## Phenol

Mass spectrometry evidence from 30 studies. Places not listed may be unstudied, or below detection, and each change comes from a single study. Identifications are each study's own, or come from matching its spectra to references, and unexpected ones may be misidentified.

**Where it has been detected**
• urine (Homo sapiens) | 5 studies
• blood plasma (Homo sapiens) | 5 studies
• blood serum (Homo sapiens) | 2 studies
• kidney (Mus musculus) | 2 studies
• blood serum (Mus musculus) | 2 studies
• blood plasma (Mus musculus) | 2 studies
• saliva (Homo sapiens) | 1 study
• feces (Homo sapiens) | 1 study
• exhaled breath (Homo sapiens) | 1 study
• A549 cells (Homo sapiens) | 1 study
• heart (Mus musculus) | 1 study
• heart left ventricle (Mus musculus) | 1 study
• cecal contents (Mus musculus with Bacteroides thetaiotaomicron with Clostridium sporogenes with Escherichia coli) | 1 study
• cecal contents (Mus musculus with Bacteroides thetaiotaomicron with Clostridium sporogenes with Escherichia coli with Clostridioides difficile) | 1 study
• urine (Mus musculus) | 1 study
• whole plant (Oryza sativa) | 1 study
• cultured cells (Porphyromonas gingivalis) | 1 study
• brain (Rattus norvegicus) | 1 study
• liver (Rattus norvegicus) | 1 study
• urine (Rattus norvegicus) | 1 study
• feces (microbial community with Canis lupus familiaris) | 1 study

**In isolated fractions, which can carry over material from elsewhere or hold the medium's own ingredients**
• feces, extracellular vesicles (microbial community with Homo sapiens) | 1 study

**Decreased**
• rice Oryza sativa Japonica cultivar Taipei 309 plants carrying the Xa21 transgene; PXO99 lacking raxST infection vs mock, in plants with Xa21: 3.3-fold (n=6)